# Metal cation symporter ZIP14 (SLC39A14), Homo sapiens (entries 1 to 233 of 700)

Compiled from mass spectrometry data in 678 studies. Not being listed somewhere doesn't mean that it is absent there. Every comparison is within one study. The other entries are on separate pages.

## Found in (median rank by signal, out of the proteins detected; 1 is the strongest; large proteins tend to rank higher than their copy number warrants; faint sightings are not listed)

- Huh-7 Lunet cells — #270 of 2700 (1 study)
- primary hepatocytes — #700 of 4900 (3 studies, 520 to 700)
- Huh7 cells (Homo sapiens with Severe acute respiratory syndrome coronavirus 2) — #970 of 7600 (1 study)
- Huh7 cells — #910 of 6500 (12 studies, middle half 730 to 1400)
- HFE145 cells — #570 of 2400 (1 study)
- Huh7 cells (Homo sapiens with SARS coronavirus) — #950 of 6500 (1 study)
- IMR-90 cells — #1000 of 7500 (1 study)
- HepG2 cells — #980 of 6400 (18 studies, middle half 750 to 1500)
- BT12 cells — #600 of 2400 (1 study)
- liver spheroids — #830 of 3700 (2 studies, 660 to 990)
- hepatocyte spheroids — #770 of 3200 (3 studies, 690 to 1400)
- Hs 578T cells — #1000 of 5800 (1 study)
- Huh7 cells (Homo sapiens with Dengue virus) — #600 of 1800 (1 study)
- BT-549 cells — #1200 of 7000 (3 studies, 960 to 2200)
- H4 cells — #1100 of 5100 (1 study)
- Huh7 cells (Homo sapiens with MERS coronavirus) — #1300 of 6900 (1 study)
- HepaRG cells — #780 of 2300 (2 studies, 680 to 880)
- granulosa cells — #1000 of 4000 (4 studies, 600 to 1600)
- 143B cells — #1100 of 4500 (1 study)
- Huh7 cells (Homo sapiens with Zika virus) — #710 of 1800 (1 study)
- jejunal mucosa — #1400 of 6400 (1 study)
- U-87 MG cells — #1500 of 7400 (3 studies, 980 to 2400)
- MelJuSo cells — #1400 of 6700 (1 study)
- BLM cells — #1600 of 7700 (1 study)
- SK-MEL-147 cells — #1600 of 8000 (1 study)
- articular chondrocytes — #1500 of 7200 (1 study)
- BEAS-2B cells — #950 of 2600 (1 study)
- HFFF-TERT fibroblasts (Homo sapiens with human cytomegalovirus) — #1600 of 7300 (1 study)
- iPSC-derived neurons — #1500 of 6600 (3 studies, 510 to 3300)
- jejunal enterocytes — #1500 of 6200 (1 study)
- Huh7 cells (Homo sapiens with Poliovirus) — #830 of 1800 (1 study)
- hepatic progenitor cells — #1100 of 3400 (1 study)
- DKFZ-BT66 cells — #1500 of 5700 (1 study)
- adipose-derived stem cells — #1100 of 3100 (1 study)
- MO3.13 cells — #1200 of 3200 (1 study)
- hepatocytes — #1200 of 3500 (7 studies, 860 to 2300)
- H226 cells — #1200 of 3100 (1 study)
- pancreas — #1300 of 3600 (4 studies, 1000 to 1400)
- 3D bone model — #1200 of 3300 (1 study)
- hepatic stellate cells — #1700 of 6400 (1 study)
- exocrine pancreas parenchyma — #1600 of 5900 (1 study)
- bone marrow mesenchymal progenitor cells — #1300 of 3500 (1 study)
- liver microtissues — #780 of 1300 (1 study)
- pancreatic stellate cells — #1400 of 4200 (1 study)
- liver — #1500 of 4700 (20 studies, middle half 950 to 2100)
- LPS141 cells — #2000 of 8200 (1 study)
- pancreatic cancer cells — #1700 of 5900 (2 studies, 1600 to 1800)
- NT2 cells — #1800 of 6100 (2 studies, 1200 to 2400)
- MV4-11 cells — #1800 of 6000 (5 studies, 900 to 5400)
- interventricular septum — #1700 of 5400 (1 study)
- Flp-In T-REx 293 cells — #2100 of 8300 (1 study)
- 451Lu cells — #1500 of 4000 (1 study)
- HCT-15 cells — #1800 of 5900 (2 studies, 1200 to 2400)
- ACH-3P cells — #1200 of 2600 (1 study)
- urine — #860 of 1300 (2 studies, 740 to 980)
- KYSE-270 cells — #2200 of 8300 (1 study)
- LM3 cells — #1800 of 5300 (1 study)
- HepAD38 cells — #1600 of 4400 (1 study)
- colon organoids — #2000 of 6800 (1 study)
- H4 neuroglioma cells — #1500 of 3500 (1 study)
- myospheres — #1200 of 2500 (1 study)
- prostate tumor orthograft (Homo sapiens with Mus musculus) — #1400 of 3000 (1 study)
- NT2-D1 cells — #1700 of 4800 (1 study)
- BE(2)-C cells — #1900 of 5400 (2 studies, 1800 to 1900)
- NCI-H838 cells — #1400 of 3100 (1 study)
- bladder cancer cell lines — #1800 of 4900 (1 study)
- A549-ACE2 cells (Homo sapiens with Severe acute respiratory syndrome-related coronavirus) — #1900 of 5700 (1 study)
- KM12 cells — #1700 of 4300 (1 study)
- COR-L24 cells — #2400 of 8500 (1 study)
- HT-29 cells — #2300 of 7500 (3 studies, 1900 to 4500)
- GP2d cells — #2100 of 6200 (1 study)
- bile duct — #1800 of 4600 (1 study)
- NB1 cells — #2400 of 8300 (2 studies, 2200 to 2700)
- NCH82 cells — #1400 of 2600 (1 study)
- DLD-1 cells — #2200 of 6600 (5 studies, 2100 to 3400)
- SiHa cells (Homo sapiens with Human papillomavirus type 16) — #1700 of 3900 (1 study)
- HT-1080 cells — #2000 of 5000 (5 studies, 1700 to 2500)
- 293T cells (Homo sapiens with Severe acute respiratory syndrome coronavirus 2) — #2400 of 7600 (1 study)
- astrocytes (Homo sapiens with Severe acute respiratory syndrome coronavirus 2) — #2100 of 5600 (1 study)
- induced pluripotent stem cells — #2400 of 7700 (15 studies, middle half 1600 to 3200)
- A431 cells — #2500 of 7900 (3 studies, 1500 to 4600)
- T cells — #1800 of 4200 (2 studies, 1800 to 1900)
- 92-1 cells — #1500 of 2900 (1 study)
- SK-MEL-28 cells — #2900 of 11000 (1 study)
- SW1990 cells — #2400 of 7000 (1 study)
- QBI-293 cells — #2400 of 7000 (1 study)
- myotubes — #1700 of 3700 (2 studies, 1300 to 2200)
- Caco-2 cells — #2000 of 4900 (6 studies, 680 to 3700)
- exocrine pancreas — #2200 of 5800 (2 studies, 2000 to 2400)
- SK-N-BE(2) cells — #2300 of 6600 (2 studies, 1100 to 3500)
- bone marrow stromal stem cells — #1700 of 3700 (1 study)
- THP-1 cells — #2000 of 4800 (5 studies, 1600 to 3400)
- PC-3 cells — #2200 of 6000 (6 studies, 910 to 5100)
- astrocytes (Homo sapiens with Human immunodeficiency virus 1 with Severe acute respiratory syndrome coronavirus 2) — #2200 of 5600 (1 study)
- HPNE cells — #2100 of 4900 (1 study)
- AC16 cells — #2400 of 6500 (2 studies, 1700 to 3000)
- OCI-AML3 cells — #1900 of 4200 (2 studies, 1200 to 2600)
- MNT-1 cells — #2200 of 5800 (2 studies, 560 to 3900)
- HAP1 cells — #2500 of 7100 (9 studies, middle half 2000 to 3300)
- A549 cells (Homo sapiens with Severe acute respiratory syndrome coronavirus 2) — #1800 of 3600 (1 study)
- KGN cells — #1900 of 4200 (2 studies, 1800 to 2100)
- pancreatic islets — #2200 of 5200 (2 studies, 1500 to 2800)
- intestine — #1400 of 2200 (1 study)
- AsPC-1 cells — #2500 of 6700 (1 study)
- 293T cells — #2200 of 5400 (2 studies, 2100 to 2300)
- LM2 cells — #2600 of 7400 (1 study)
- SF188 cells — #1600 of 2800 (1 study)
- HFFF-TERT fibroblasts (Homo sapiens with Human betaherpesvirus 5) — #2700 of 7800 (1 study)
- MCF10A cells — #2600 of 7400 (3 studies, 1800 to 4700)
- gastric cancer cell lines — #2600 of 7500 (1 study)
- CD4+ T cells — #2700 of 7700 (1 study)
- coronary artery smooth muscle cells — #1800 of 3600 (2 studies, 1700 to 1900)
- Kasumi-1 cells — #2000 of 4500 (1 study)
- SK-N-BE(2)-C cells — #2100 of 4700 (1 study)
- 2-cell embryo — #2400 of 6100 (1 study)
- U2OS cells — #2200 of 5000 (19 studies, middle half 1500 to 3700)
- MIA PaCa-2 cells — #2400 of 6100 (8 studies, middle half 2300 to 2800)
- LS180 cells — #3300 of 11000 (1 study)
- kidney — #2200 of 4800 (2 studies, 2100 to 2200)
- NUGC-4 cells — #1500 of 2300 (1 study)
- Ewing sarcoma cells — #2700 of 7300 (1 study)
- N/TERT-1 keratinocytes — #2600 of 6900 (1 study)
- T-REx-293 cells — #2700 of 7100 (2 studies, 2500 to 2800)
- PNT1A cells — #2300 of 5300 (1 study)
- iPSC-derived dopaminergic neurons — #3000 of 8800 (1 study)
- induced hepatocytes — #2500 of 5900 (1 study)
- GAMG cells — #2700 of 7000 (2 studies, 2500 to 2900)
- LX-2 cells — #2800 of 7300 (2 studies, 2300 to 3300)
- CHLA-266 cells — #1700 of 2700 (1 study)
- hepatocyte-like cells — #1900 of 3300 (1 study)
- HLE-B3 cells — #2200 of 4600 (1 study)
- astrocytes — #2500 of 5600 (1 study)
- HFF-1 cells (Homo sapiens with Monkeypox virus) — #1800 of 3000 (1 study)
- WPMY-1 cells — #1800 of 3100 (1 study)
- glioblastoma stem cells — #1800 of 2900 (2 studies, 1300 to 2300)
- HFF-1 cells (Homo sapiens with Human betaherpesvirus 5) — #2400 of 5100 (1 study)
- left ventricle myocardium — #1800 of 2800 (1 study)
- HCT116 cells — #2600 of 5900 (24 studies, middle half 2100 to 3200)
- Huh7 xenograft tumor (Homo sapiens with Mus musculus) — #2200 of 4400 (1 study)
- UM-UC-3 cells — #2400 of 5200 (1 study)
- HEK293T cells — #2700 of 6400 (18 studies, middle half 2300 to 3500)
- dermal fibroblasts — #2500 of 5700 (5 studies, 1200 to 3500)
- SW48 cells — #2000 of 3400 (1 study)
- RKO cells — #2900 of 7100 (4 studies, 2100 to 4000)
- U-937 cells — #2200 of 4000 (2 studies, 1800 to 2600)
- WM239A cells — #2900 of 7200 (1 study)
- heart left ventricle — #2800 of 6800 (2 studies, 2700 to 3000)
- Caco-2 cells (Homo sapiens with Severe acute respiratory syndrome coronavirus 2) — #2500 of 5100 (4 studies, 1500 to 2700)
- iPSC-derived cardiomyocyte differentiation culture — #2300 of 4400 (1 study)
- glioma stem cells — #2900 of 7000 (3 studies, 2200 to 5200)
- OMM2.3 cells — #2000 of 3300 (1 study)
- embryoid bodies — #2400 of 4700 (1 study)
- prostate cancer cells — #3200 of 8400 (2 studies, 2400 to 4000)
- LNCaP cells — #2800 of 6300 (5 studies, 1100 to 5200)
- embryonic stem cells — #3000 of 7200 (5 studies, 1600 to 5000)
- differentiated neural progenitor cells — #2800 of 5900 (1 study)
- amniotic fluid cells — #1900 of 2700 (1 study)
- DU145 cells — #2800 of 6200 (2 studies, 2500 to 3200)
- bone marrow mesenchymal stromal cells — #2500 of 4800 (2 studies, 2500 to 2600)
- RD cells — #3200 of 7700 (2 studies, 2600 to 3800)
- metastatic pancreatic ductal adenocarcinoma tumor — #3000 of 7000 (1 study)
- H9 embryonic stem cells — #2400 of 4600 (1 study)
- fibroblasts (Homo sapiens with human cytomegalovirus) — #3000 of 6600 (1 study)
- SW620 cells — #3000 of 6700 (4 studies, 2100 to 4100)
- skin fibroblasts — #2400 of 4500 (6 studies, 1500 to 2800)
- pericytes (Homo sapiens with Human immunodeficiency virus 1 with Severe acute respiratory syndrome coronavirus 2) — #2900 of 6500 (1 study)
- MCF7-TR cells — #2000 of 3100 (1 study)
- Ramos cells — #3000 of 6700 (2 studies, 1900 to 4100)
- skeletal muscle myotubes — #2200 of 3600 (1 study)
- C3A cells — #2200 of 3400 (1 study)
- pericytes (Homo sapiens with Severe acute respiratory syndrome coronavirus 2) — #3000 of 6500 (1 study)
- HSMM-C3 cells — #2400 of 4100 (1 study)
- VL-17A cells — #2900 of 6100 (1 study)
- NCI-H1975 cells — #3300 of 7900 (1 study)
- HEL cells — #2700 of 5500 (1 study)
- SK-MEL-2 cells — #3000 of 6600 (1 study)
- Hep3B2.1-7 cells — #3000 of 6600 (1 study)
- ChiPS4 cells — #2300 of 3900 (1 study)
- U251 cells — #2800 of 5400 (1 study)
- SaOS-2 cells — #3200 of 7000 (1 study)
- SEM cells — #3400 of 8100 (1 study)
- LS1034 cells — #3400 of 7900 (1 study)
- jejunal enteroids — #3100 of 6700 (1 study)
- A549-ACE2 cells — #2900 of 5700 (3 studies, 1800 to 3800)
- MDA-MB-231 cells — #2900 of 5700 (15 studies, middle half 2300 to 4200)
- A549 cells — #3100 of 6500 (14 studies, middle half 2400 to 4000)
- RH36 cells — #2500 of 4300 (1 study)
- high-grade glioma — #2600 of 4600 (1 study)
- RPE1 cells — #2800 of 5100 (2 studies, 2700 to 2800)
- A673 cells — #3100 of 6300 (1 study)
- Calu-3 cells — #3400 of 7400 (1 study)
- NCI-H2030 cells — #2900 of 5600 (2 studies, 2300 to 3600)
- glioblastoma primary cells — #2200 of 3200 (1 study)
- proximal tubular epithelial cells — #3100 of 6400 (1 study)
- hTERT RPE-1 cells — #3500 of 7800 (2 studies, 3200 to 3700)
- iPSC-derived cardiomyocytes — #3200 of 6500 (3 studies, 1700 to 3700)
- HFF cells infected with parasites (Toxoplasma gondii with Homo sapiens) — #2500 of 4000 (1 study)
- cultured cancer cells — #3600 of 8300 (1 study)
- A549-ACE2 cells (Homo sapiens with Severe acute respiratory syndrome coronavirus 2) — #3000 of 5700 (3 studies, 2300 to 4000)
- A549 cells (Homo sapiens with Simian adenovirus Y25 with Severe acute respiratory syndrome coronavirus 2) — #3200 of 6400 (1 study)
- placenta barrier model — #3300 of 7000 (1 study)
- LS174T cells — #2700 of 4700 (2 studies, 2300 to 3200)
- MRC-5 cells (Homo sapiens with Simian adenovirus Y25 with Severe acute respiratory syndrome coronavirus 2) — #3100 of 5900 (1 study)
- HaCaT cells (Homo sapiens with Human alphaherpesvirus 1) — #3200 of 6600 (1 study)
- tumor pericytes — #3000 of 5600 (1 study)
- craniopharyngioma — #2400 of 3600 (1 study)
- HEK293 cells — #3400 of 7100 (31 studies, middle half 2500 to 4500)
- HEK293 Flp-In cells — #3700 of 8400 (1 study)
- hESC-derived organoids — #3400 of 7200 (1 study)
- CuFi-5 cells — #2500 of 3700 (1 study)
- paraganglioma — #2400 of 3500 (1 study)
- HUVEC-CS cells — #3100 of 5900 (1 study)
- 22Rv1 cells — #3100 of 6000 (3 studies, 3100 to 4600)
- fibroblasts — #2800 of 4700 (5 studies, 1700 to 4700)
- SK-N-BE(2) cells (Homo sapiens with Human alphaherpesvirus 3) — #3100 of 5600 (1 study)
- cerebral organoids — #3000 of 5400 (3 studies, 2100 to 4700)
- kidney cortex — #3300 of 6200 (1 study)
- HFFF2 cells (Homo sapiens with Human betaherpesvirus 5) — #3400 of 6800 (1 study)
- iPSC-derived cardiac cells — #3400 of 6800 (1 study)
- carotid atherosclerotic plaque — #2800 of 4400 (1 study)
- Jurkat cells — #3500 of 7100 (8 studies, middle half 2900 to 4100)
- N/TERT keratinocytes — #2900 of 4700 (1 study)
- synovial fibroblasts — #3200 of 6000 (1 study)
- adrenal gland — #3300 of 6300 (3 studies, 2300 to 4300)
- HaCaT cells — #3900 of 8400 (3 studies, 3600 to 4200)
- HFF-1 cells — #3100 of 5400 (3 studies, 1700 to 3300)
- SK-N-SH cells (Homo sapiens with Severe acute respiratory syndrome coronavirus 2) — #2900 of 4600 (1 study)
- Calu-3 cells (Homo sapiens with Severe acute respiratory syndrome coronavirus 2) — #3700 of 7400 (1 study)
- ARPE-19 cells — #3900 of 8300 (1 study)
- MEG-01 cells — #3700 of 7400 (1 study)
- pericytes — #3400 of 6500 (1 study)
- pancreatic stroma — #3200 of 5300 (1 study)
- HK-2 cells (Homo sapiens with Severe acute respiratory syndrome coronavirus 2) — #2800 of 4300 (1 study)